Title: NAC090 – NAC domain-containing protein 90 in Arabidopsis thaliana [Q9FMR3]

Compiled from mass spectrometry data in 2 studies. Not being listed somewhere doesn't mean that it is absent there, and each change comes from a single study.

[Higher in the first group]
• ciaf1-1 mutant vs wild type Col-0 — leaves of mature rosette of Arabidopsis thaliana — 1.4x (n=2)
• pNHP1 line vs wild type — leaves of 28-day-old Arabidopsis thaliana plants — quantified only in pNHP1 (n=3)
• pNHP2 line vs wild type — leaves of 28-day-old Arabidopsis thaliana plants — quantified only in pNHP2 (n=3)